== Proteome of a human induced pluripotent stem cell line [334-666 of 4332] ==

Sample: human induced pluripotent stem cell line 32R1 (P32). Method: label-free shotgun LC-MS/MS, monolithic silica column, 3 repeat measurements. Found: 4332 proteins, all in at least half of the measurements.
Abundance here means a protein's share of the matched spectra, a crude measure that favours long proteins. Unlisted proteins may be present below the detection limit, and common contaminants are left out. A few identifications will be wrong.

RHOA (Transforming protein RhoA): 0.064%; SMARCA4 (SWI/SNF-related matrix-associated actin-dependent regulator of chromatin subfamily A member 4): 0.064%; NAMPT (Nicotinamide phosphoribosyltransferase): 0.064%; G3BP1 (Ras GTPase-activating protein-binding protein 1): 0.064%; HADHA (Trifunctional enzyme subunit alpha, mitochondrial): 0.064%; HSD17B10 (3-hydroxyacyl-CoA dehydrogenase type-2): 0.064%; COPB2 (Coatomer subunit beta'): 0.064%; NCAPD2 (Condensin complex subunit 1): 0.064%; RUVBL2 (RuvB-like 2): 0.064%; ETF1 (Eukaryotic peptide chain release factor subunit 1): 0.064%; PTMA (Prothymosin alpha): 0.064%; GNAI2 (Guanine nucleotide-binding protein G(i) subunit alpha-2): 0.063%; CNOT1 (CCR4-NOT transcription complex subunit 1): 0.063%; DNM1L (Dynamin-1-like protein): 0.063%; TTLL12 (Tubulin--tyrosine ligase-like protein 12): 0.063%; MAPRE1 (Microtubule-associated protein RP/EB family member 1): 0.063%; TAGLN2 (Transgelin-2): 0.063%; RANGAP1 (Ran GTPase-activating protein 1): 0.062%; PSMD13 (26S proteasome non-ATPase regulatory subunit 13): 0.062%; EIF2S3 (Eukaryotic translation initiation factor 2 subunit 3): 0.062%; CKAP4 (Cytoskeleton-associated protein 4): 0.062%; IMMT (MICOS complex subunit MIC60): 0.062%; MDH1 (Malate dehydrogenase, cytoplasmic): 0.062%; VAT1 (Synaptic vesicle membrane protein VAT-1 homolog): 0.062%; HDLBP (Vigilin): 0.062%; SLC25A13 (Electrogenic aspartate/glutamate antiporter SLC25A13, mitochondrial): 0.062%; RAN (GTP-binding nuclear protein Ran): 0.061%.
TPP2 (Tripeptidyl-peptidase 2): 0.061%; RRBP1 (Ribosome-binding protein 1): 0.061%; IDH1 (Isocitrate dehydrogenase [NADP] cytoplasmic): 0.061%; PHB2 (Prohibitin-2): 0.061%; MTREX (Exosome RNA helicase MTR4): 0.061%; ACTR3 (Actin-related protein 3): 0.06%; PRPS1 (Ribose-phosphate pyrophosphokinase 1): 0.06%; U2AF2 (Splicing factor U2AF 65 kDa subunit): 0.06%; IPO4 (Importin-4): 0.06%; UGDH (UDP-glucose 6-dehydrogenase): 0.06%; HMGA1 (High mobility group protein HMG-I/HMG-Y): 0.06%; RPL5 (Large ribosomal subunit protein uL18): 0.06%; AKAP12 (A-kinase anchor protein 12): 0.06%; IGF2R (Cation-independent mannose-6-phosphate receptor): 0.06%; OGA (Protein O-GlcNAcase): 0.06%; RPL9 (Large ribosomal subunit protein uL6): 0.059%; CALU (Calumenin): 0.059%; RBMX (RNA-binding motif protein, X chromosome): 0.059%; PSMA1 (Proteasome subunit alpha type-1): 0.059%; NUP133 (Nuclear pore complex protein Nup133): 0.059%; DNMT3A (DNA (cytosine-5)-methyltransferase 3A): 0.059%; PSMC1 (26S proteasome regulatory subunit 4): 0.059%; EEF1D (Elongation factor 1-delta): 0.058%; USO1 (General vesicular transport factor p115): 0.058%; KIF5B (Kinesin-1 heavy chain): 0.058%; ABCF1 (ATP-binding cassette sub-family F member 1): 0.058%; LTA4H (Leukotriene A-4 hydrolase): 0.058%.
RBM14 (RNA-binding protein 14): 0.058%; HMGCS1 (Hydroxymethylglutaryl-CoA synthase, cytoplasmic): 0.058%; ALDH7A1 (Alpha-aminoadipic semialdehyde dehydrogenase): 0.058%; SF3A3 (Splicing factor 3A subunit 3): 0.057%; PSMD12 (26S proteasome non-ATPase regulatory subunit 12): 0.057%; RRP12 (RRP12-like protein): 0.057%; CS (Citrate synthase, mitochondrial): 0.057%; RSL1D1 (Ribosomal L1 domain-containing protein 1): 0.057%; AIFM1 (Apoptosis-inducing factor 1, mitochondrial): 0.057%; PSMC5 (26S proteasome regulatory subunit 8): 0.057%; HNRNPUL1 (Heterogeneous nuclear ribonucleoprotein U-like protein 1): 0.057%; ARF4 (ADP-ribosylation factor 4): 0.057%; AP2A1 (AP-2 complex subunit alpha-1): 0.057%; PSMD3 (26S proteasome non-ATPase regulatory subunit 3): 0.057%; RUVBL1 (RuvB-like 1): 0.057%; AKR1B1 (Aldo-keto reductase family 1 member B1): 0.056%; LONP1 (Lon protease homolog, mitochondrial): 0.056%; CTNND1 (Catenin delta-1): 0.056%; HK2 (Hexokinase-2): 0.056%; PCBP2 (Poly(rC)-binding protein 2): 0.056%; CLIC1 (Chloride intracellular channel protein 1): 0.056%; XRN2 (5'-3' exoribonuclease 2): 0.056%; NCBP1 (Nuclear cap-binding protein subunit 1): 0.056%; THRAP3 (Thyroid hormone receptor-associated protein 3): 0.056%; H2AC4 (Histone H2A type 1-B/E): 0.055%; UBE2I (SUMO-conjugating enzyme UBC9): 0.055%; EIF5B (Eukaryotic translation initiation factor 5B): 0.055%.
UQCRC1 (Cytochrome b-c1 complex subunit 1, mitochondrial): 0.055%; CTNNB1 (Catenin beta-1): 0.055%; SAE1 (SUMO-activating enzyme subunit 1): 0.055%; AFDN (Afadin): 0.055%; FDFT1 (Squalene synthase): 0.055%; NOP58 (Nucleolar protein 58): 0.055%; PUF60 (Poly(U)-binding-splicing factor PUF60): 0.055%; SNRPD2 (Small nuclear ribonucleoprotein Sm D2): 0.055%; ABCE1 (ATP-binding cassette sub-family E member 1): 0.055%; EIF4G2 (Eukaryotic translation initiation factor 4 gamma 2): 0.055%; YBX3 (Y-box-binding protein 3): 0.054%; RPS9 (Small ribosomal subunit protein uS4): 0.054%; CALM1 (Calmodulin-1): 0.054%; GFPT1 (Glutamine--fructose-6-phosphate aminotransferase [isomerizing] 1): 0.054%; SMC2 (Structural maintenance of chromosomes protein 2): 0.054%; ACO2 (Aconitate hydratase, mitochondrial): 0.054%; XPO7 (Exportin-7): 0.054%; CAPN1 (Calpain-1 catalytic subunit): 0.054%; AKR1A1 (Aldo-keto reductase family 1 member A1): 0.054%; RPLP1 (Large ribosomal subunit protein P1): 0.054%; SOD1 (Superoxide dismutase [Cu-Zn]): 0.054%; APRT (Adenine phosphoribosyltransferase): 0.054%; H1-3 (Histone H1.3): 0.054%; ACAT2 (Acetyl-CoA acetyltransferase, cytosolic): 0.053%; KPNA3 (Importin subunit alpha-4): 0.053%; RPL13A (Large ribosomal subunit protein uL13): 0.053%; PCNA (Proliferating cell nuclear antigen): 0.053%.
ESYT1 (Extended synaptotagmin-1): 0.053%; WDHD1 (WD repeat and HMG-box DNA-binding protein 1): 0.053%; WARS1 (Tryptophan--tRNA ligase, cytoplasmic): 0.053%; PDHB (Pyruvate dehydrogenase E1 component subunit beta, mitochondrial): 0.053%; POLD1 (DNA polymerase delta catalytic subunit): 0.053%; PARK7 (Parkinson disease protein 7): 0.053%; SEPHS1 (Selenide, water dikinase 1): 0.053%; PSMA7 (Proteasome subunit alpha type-7): 0.053%; CSDE1 (Cold shock domain-containing protein E1): 0.053%; DDX6 (Probable ATP-dependent RNA helicase DDX6): 0.053%; PDLIM1 (PDZ and LIM domain protein 1): 0.053%; RRM1 (Ribonucleoside-diphosphate reductase large subunit): 0.053%; DDX46 (Probable ATP-dependent RNA helicase DDX46): 0.052%; UBAP2L (Ubiquitin-associated protein 2-like): 0.052%; NME2 (Nucleoside diphosphate kinase B): 0.052%; SMC4 (Structural maintenance of chromosomes protein 4): 0.052%; HMGB3 (High mobility group protein B3): 0.052%; API5 (Apoptosis inhibitor 5): 0.052%; NLN (Neurolysin, mitochondrial): 0.052%; RBBP4 (Histone-binding protein RBBP4): 0.052%; DDOST (Dolichyl-diphosphooligosaccharide--protein glycosyltransferase 48 kDa subunit): 0.052%; RPL10A (Large ribosomal subunit protein uL1): 0.052%; KDM3B (Lysine-specific demethylase 3B): 0.052%; EIF3M (Eukaryotic translation initiation factor 3 subunit M): 0.052%; IPO9 (Importin-9): 0.052%; YWHAQ (14-3-3 protein theta): 0.052%; AK2 (Adenylate kinase 2, mitochondrial): 0.052%.
NSUN2 (RNA cytosine C(5)-methyltransferase NSUN2): 0.052%; PRMT5 (Protein arginine N-methyltransferase 5): 0.051%; KTN1 (Kinectin): 0.051%; NIPSNAP1 (Protein NipSnap homolog 1): 0.051%; NAP1L1 (Nucleosome assembly protein 1-like 1): 0.051%; OLA1 (Obg-like ATPase 1): 0.051%; AP1B1 (AP-1 complex subunit beta-1): 0.051%; APEH (Acylamino-acid-releasing enzyme): 0.051%; STAG2 (Cohesin subunit SA-2): 0.051%; LMNB2 (Lamin-B2): 0.051%; PRKCSH (Glucosidase 2 subunit beta): 0.051%; RPL17 (Large ribosomal subunit protein uL22): 0.051%; HCFC1 (Host cell factor 1): 0.051%; SRP72 (Signal recognition particle subunit SRP72): 0.051%; PSMD6 (26S proteasome non-ATPase regulatory subunit 6): 0.051%; FBL (rRNA 2'-O-methyltransferase fibrillarin): 0.051%; PSMC4 (26S proteasome regulatory subunit 6B): 0.051%; KARS1 (Lysine--tRNA ligase): 0.051%; NAA15 (N-alpha-acetyltransferase 15, NatA auxiliary subunit): 0.051%; RPS10 (Small ribosomal subunit protein eS10): 0.051%; ADH5 (Alcohol dehydrogenase class-3): 0.05%; H1-5 (Histone H1.5): 0.05%; HNRNPAB (Heterogeneous nuclear ribonucleoprotein A/B): 0.05%; STRAP (Serine-threonine kinase receptor-associated protein): 0.05%; SARS1 (Serine--tRNA ligase, cytoplasmic): 0.05%; VPS35 (Vacuolar protein sorting-associated protein 35): 0.05%; RDX (Radixin): 0.05%.
PDHA1 (Pyruvate dehydrogenase E1 component subunit alpha, somatic form, mitochondrial): 0.05%; TNPO3 (Transportin-3): 0.05%; NUDT21 (Cleavage and polyadenylation specificity factor subunit 5): 0.05%; FARSB (Phenylalanine--tRNA ligase beta subunit): 0.05%; TARDBP (TAR DNA-binding protein 43): 0.05%; RAD23B (UV excision repair protein RAD23 homolog B): 0.05%; ASMTL (Probable bifunctional dTTP/UTP pyrophosphatase/methyltransferase protein): 0.049%; PSAP (Prosaposin): 0.049%; FXR1 (RNA-binding protein FXR1): 0.049%; DPP3 (Dipeptidyl peptidase 3): 0.049%; PODXL (Podocalyxin): 0.049%; SAFB (Scaffold attachment factor B1): 0.049%; ATP6V1A (V-type proton ATPase catalytic subunit A): 0.049%; STK26 (Serine/threonine-protein kinase 26): 0.049%; DIAPH1 (Protein diaphanous homolog 1): 0.049%; EIF3I (Eukaryotic translation initiation factor 3 subunit I): 0.049%; ACO1 (Cytoplasmic aconitate hydratase): 0.049%; ACIN1 (Apoptotic chromatin condensation inducer in the nucleus): 0.049%; RTCB (RNA-splicing ligase RtcB homolog): 0.049%; PPIB (Peptidyl-prolyl cis-trans isomerase B): 0.049%; RPL15 (Large ribosomal subunit protein eL15): 0.049%; RPS17 (Small ribosomal subunit protein eS17): 0.049%; RPL12 (Large ribosomal subunit protein uL11): 0.049%; GNB1 (Guanine nucleotide-binding protein G(I)/G(S)/G(T) subunit beta-1): 0.049%; SALL4 (Sal-like protein 4): 0.048%; EIF2S1 (Eukaryotic translation initiation factor 2 subunit 1): 0.048%; RPS15A (Small ribosomal subunit protein uS8): 0.048%.
PRDX4 (Peroxiredoxin-4): 0.048%; KDM1A (Lysine-specific histone demethylase 1A): 0.048%; OPA1 (Dynamin-like GTPase OPA1, mitochondrial): 0.048%; SSBP1 (Single-stranded DNA-binding protein, mitochondrial): 0.048%; TUBB2B (Tubulin beta-2B chain): 0.048%; SRRT (Serrate RNA effector molecule homolog): 0.048%; RTRAF (RNA transcription, translation and transport factor protein): 0.048%; FANCI (Fanconi anemia group I protein): 0.048%; RAB1A (Ras-related protein Rab-1A): 0.048%; ALDH2 (Aldehyde dehydrogenase, mitochondrial): 0.047%; BTF3 (Transcription factor BTF3): 0.047%; HSPE1 (10 kDa heat shock protein, mitochondrial): 0.047%; CUL4B (Cullin-4B): 0.047%; PSMB1 (Proteasome subunit beta type-1): 0.047%; NAP1L4 (Nucleosome assembly protein 1-like 4): 0.047%; SART3 (Spliceosome associated factor 3, U4/U6 recycling protein): 0.047%; USP14 (Ubiquitin carboxyl-terminal hydrolase 14): 0.047%; MAP1S (Microtubule-associated protein 1S): 0.047%; SEPTIN9 (Septin-9): 0.047%; RPL8 (Large ribosomal subunit protein uL2): 0.047%; UPF1 (Regulator of nonsense transcripts 1): 0.047%; DDX42 (ATP-dependent RNA helicase DDX42): 0.047%; CTPS2 (CTP synthase 2): 0.047%; ZMYM2 (Zinc finger MYM-type protein 2): 0.047%; ARPC2 (Actin-related protein 2/3 complex subunit 2): 0.047%; COPG1 (Coatomer subunit gamma-1): 0.047%; USP11 (Ubiquitin carboxyl-terminal hydrolase 11): 0.046%.
POR (NADPH--cytochrome P450 reductase): 0.046%; SNRNP70 (U1 small nuclear ribonucleoprotein 70 kDa): 0.046%; UBE2K (Ubiquitin-conjugating enzyme E2 K): 0.046%; NUP98 (Nuclear pore complex protein Nup98-Nup96): 0.046%; HNRNPA0 (Heterogeneous nuclear ribonucleoprotein A0): 0.046%; GOT1 (Aspartate aminotransferase, cytoplasmic): 0.046%; LARP1 (La-related protein 1): 0.046%; RPS11 (Small ribosomal subunit protein uS17): 0.046%; PPA1 (Inorganic pyrophosphatase): 0.046%; NUP107 (Nuclear pore complex protein Nup107): 0.046%; CTBP2 (C-terminal-binding protein 2): 0.046%; TNKS1BP1 (182 kDa tankyrase-1-binding protein): 0.046%; RPL10 (Large ribosomal subunit protein uL16): 0.046%; IDH2 (Isocitrate dehydrogenase [NADP], mitochondrial): 0.046%; ATXN10 (Ataxin-10): 0.046%; PRDX5 (Peroxiredoxin-5, mitochondrial): 0.046%; RBM39 (RNA-binding protein 39): 0.046%; CBR1 (Carbonyl reductase [NADPH] 1): 0.046%; TALDO1 (Transaldolase): 0.045%; MMS19 (MMS19 nucleotide excision repair protein homolog): 0.045%; CBX5 (Chromobox protein homolog 5): 0.045%; NUDC (Nuclear migration protein nudC): 0.045%; PFKP (ATP-dependent 6-phosphofructokinase, platelet type): 0.045%; CDC42 (Cell division control protein 42 homolog): 0.045%; GLO1 (Lactoylglutathione lyase): 0.045%; CYB5R3 (NADH-cytochrome b5 reductase 3): 0.045%; KIF11 (Kinesin-like protein KIF11): 0.045%.
DSP (Desmoplakin): 0.045%; DLD (Dihydrolipoyl dehydrogenase, mitochondrial): 0.045%; RAB7A (Ras-related protein Rab-7a): 0.045%; ANP32A (Acidic leucine-rich nuclear phosphoprotein 32 family member A): 0.045%; ARCN1 (Coatomer subunit delta): 0.045%; RBM25 (RNA-binding protein 25): 0.045%; EML4 (Echinoderm microtubule-associated protein-like 4): 0.044%; EIF3D (Eukaryotic translation initiation factor 3 subunit D): 0.044%; ADD1 (Alpha-adducin): 0.044%; TCERG1 (Transcription elongation regulator 1): 0.044%; MTA1 (Metastasis-associated protein MTA1): 0.044%; CDK1 (Cyclin-dependent kinase 1): 0.044%; BUB3 (Mitotic checkpoint protein BUB3): 0.044%; PSMA4 (Proteasome subunit alpha type-4): 0.044%; PSME2 (Proteasome activator complex subunit 2): 0.044%; SYMPK (Symplekin): 0.044%; CRYZ (Quinone oxidoreductase): 0.044%; RPS5 (Small ribosomal subunit protein uS7): 0.044%; ACSL3 (Fatty acid CoA ligase Acsl3): 0.044%; RAD50 (DNA repair protein RAD50): 0.044%; TBCD (Tubulin-specific chaperone D): 0.044%; CORO1C (Coronin-1C): 0.043%; HMGB2 (High mobility group protein B2): 0.043%; PSMC6 (26S proteasome regulatory subunit 10B): 0.043%; ACTA2 (Actin, aortic smooth muscle): 0.043%; UTP20 (Small subunit processome component 20 homolog): 0.043%; CARS1 (Cysteine--tRNA ligase, cytoplasmic): 0.043%.
PFKL (ATP-dependent 6-phosphofructokinase, liver type): 0.043%; POLR2A (DNA-directed RNA polymerase II subunit RPB1): 0.043%; CDC5L (Cell division cycle 5-like protein): 0.043%; HDGF (Hepatoma-derived growth factor): 0.043%; RPS6 (Small ribosomal subunit protein eS6): 0.043%; PSMA5 (Proteasome subunit alpha type-5): 0.043%; RCN2 (Reticulocalbin-2): 0.043%; DDX19A (ATP-dependent RNA helicase DDX19A): 0.043%; YWHAH (14-3-3 protein eta): 0.043%; PLIN3 (Perilipin-3): 0.043%; YWHAG (14-3-3 protein gamma): 0.043%; DPPA4 (Developmental pluripotency-associated protein 4): 0.043%; SNRNP40 (U5 small nuclear ribonucleoprotein 40 kDa protein): 0.043%; KHDRBS1 (KH domain-containing, RNA-binding, signal transduction-associated protein 1): 0.042%; ME2 (NAD-dependent malic enzyme, mitochondrial): 0.042%; ISYNA1 (Inositol-3-phosphate synthase 1): 0.042%; DSTN (Destrin): 0.042%; GLRX3 (Glutaredoxin-3): 0.042%; EIF4H (Eukaryotic translation initiation factor 4H): 0.042%; CAPZB (F-actin-capping protein subunit beta): 0.042%; ATP5PO (ATP synthase peripheral stalk subunit OSCP, mitochondrial): 0.042%; FKBP8 (Peptidyl-prolyl cis-trans isomerase FKBP8): 0.042%; ALDOC (Fructose-bisphosphate aldolase C): 0.042%; ACAA2 (3-ketoacyl-CoA thiolase, mitochondrial): 0.042%; PSMD7 (26S proteasome non-ATPase regulatory subunit 7): 0.042%; PDS5B (Sister chromatid cohesion protein PDS5 homolog B): 0.042%; STOML2 (Stomatin-like protein 2, mitochondrial): 0.042%.
PSME3 (Proteasome activator complex subunit 3): 0.042%; PAPSS1 (Bifunctional 3'-phosphoadenosine 5'-phosphosulfate synthase 1): 0.042%; WDR12 (Ribosome biogenesis protein WDR12): 0.042%; CEBPZ (CCAAT/enhancer-binding protein zeta): 0.041%; BZW1 (eIF5-mimic protein 2): 0.041%; EIF3H (Eukaryotic translation initiation factor 3 subunit H): 0.041%; RPL23 (Large ribosomal subunit protein uL14): 0.041%; MFGE8 (Lactadherin): 0.041%; NDUFS1 (NADH-ubiquinone oxidoreductase 75 kDa subunit, mitochondrial): 0.041%; SMCHD1 (Structural maintenance of chromosomes flexible hinge domain-containing protein 1): 0.041%; PLCB3 (1-phosphatidylinositol 4,5-bisphosphate phosphodiesterase beta-3): 0.041%; UBR5 (E3 ubiquitin-protein ligase UBR5): 0.041%; SUGT1 (Protein SGT1 homolog): 0.041%; EIF6 (Eukaryotic translation initiation factor 6): 0.041%; BAZ1B (Tyrosine-protein kinase BAZ1B): 0.041%; EIF4B (Eukaryotic translation initiation factor 4B): 0.041%; ESD (S-formylglutathione hydrolase): 0.041%; PSMA6 (Proteasome subunit alpha type-6): 0.041%; TEX10 (Testis-expressed protein 10): 0.041%; NPC2 (NPC intracellular cholesterol transporter 2): 0.041%; PCK2 (Phosphoenolpyruvate carboxykinase [GTP], mitochondrial): 0.04%; MAT2A (S-adenosylmethionine synthase isoform type-2): 0.04%; RPS27A (Ubiquitin-ribosomal protein eS31 fusion protein): 0.04%; UQCRC2 (Cytochrome b-c1 complex subunit 2, mitochondrial): 0.04%; RPS16 (Small ribosomal subunit protein uS9): 0.04%; ARF1 (ADP-ribosylation factor 1): 0.04%; MACROH2A1 (Core histone macro-H2A.1): 0.04%.
EPB41L2 (Band 4.1-like protein 2): 0.04%; MYL6 (Myosin light polypeptide 6): 0.04%; CALD1 (Caldesmon): 0.04%; PELP1 (Proline-, glutamic acid- and leucine-rich protein 1): 0.04%; KPNA6 (Importin subunit alpha-7): 0.04%; PPM1G (Protein phosphatase 1G): 0.04%; GSN (Gelsolin): 0.04%; PSMA2 (Proteasome subunit alpha type-2): 0.039%; CTPS1 (CTP synthase 1): 0.039%.